Homo sapiens NANOS1 – Nanos homolog 1

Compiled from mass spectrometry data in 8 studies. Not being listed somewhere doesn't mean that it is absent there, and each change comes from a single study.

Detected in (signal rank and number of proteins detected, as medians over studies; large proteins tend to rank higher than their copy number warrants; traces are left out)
• iPSC-derived dopaminergic neurons: #1900 of 8800 (1 study)
• pancreatic cancer cells: #1700 of 6300 (1 study)
• iPSC-derived retinal pigment epithelium: #4300 of 7600 (1 study)
• D283 Med cells: #5500 of 9600 (1 study)

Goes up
• human KOLF2.1J iPSCs differentiated into neurons in culture | day 3 of neuronal differentiation vs undifferentiated iPSCs | quantified only in day 3 (n=5)
• human KOLF2.1J iPSCs differentiated into neurons in culture | day 10 of neuronal differentiation vs undifferentiated iPSCs | quantified only in day 10 (n=5)
• human KOLF2.1J iPSCs differentiated into neurons in culture | day 14 of neuronal differentiation vs undifferentiated iPSCs | quantified only in day 14 (n=5)
• human KOLF2.1J iPSCs differentiated into neurons in culture | day 21 of neuronal differentiation vs undifferentiated iPSCs | quantified only in day 21 (n=5)
• human SH-SY5Y neuroblastoma cells | differentiated vs undifferentiated, wild type | quantified only in Diff WT (n=3)

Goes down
• human iPSC-derived (KOLF2.1J) neurons differentiated for 21 days | H1N1 (MOI 5, 48 h) vs mock infection | 2.4-fold (n=3)

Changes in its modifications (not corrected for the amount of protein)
• S10 phosphorylation (Q8WY41): human ML-1 cells | 10% serum (10 min) vs untreated | 1.6-fold lower (n=4)
• S152 phosphorylation (Q8WY41): human DLD-1 cells | 10% serum (10 min) vs untreated | 3.1-fold higher (n=4)
• S152 phosphorylation (Q8WY41): human ML-1 cells | 10% serum (10 min) vs untreated | 3.9-fold higher (n=4)